MED23, Mediator complex subunit 23, Chlorocebus sabaeus

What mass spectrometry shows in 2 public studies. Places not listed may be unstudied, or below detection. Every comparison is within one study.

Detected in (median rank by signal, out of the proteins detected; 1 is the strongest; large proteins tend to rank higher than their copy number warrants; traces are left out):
  Vero E6 cells (Chlorocebus sabaeus with Severe acute respiratory syndrome coronavirus 2) [no. 3600 of 6100 (1 study)]
  Vero E6 cells [no. 3600 of 6100 (1 study)]
  COS-7 cells [no. 4300 of 7900 (1 study)]